zbtb8os (Protein archease), Danio rerio

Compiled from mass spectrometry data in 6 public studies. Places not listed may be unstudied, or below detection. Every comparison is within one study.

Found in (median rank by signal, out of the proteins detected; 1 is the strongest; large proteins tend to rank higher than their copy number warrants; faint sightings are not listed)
PAC2 cells; no. 2000 of 6400 (1 study)
embryo; no. 2700 of 5700 (2 studies, 2500 to 2800)
liver; no. 2800 of 5200 (1 study)
larva; no. 3200 of 6000 (1 study)
larval trunk; no. 3700 of 5700 (1 study)

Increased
zebrafish PAC2 embryonic cell line cultured cells | day 28 (late stationary phase) vs day 4 (early exponential phase) | 2x (n=3)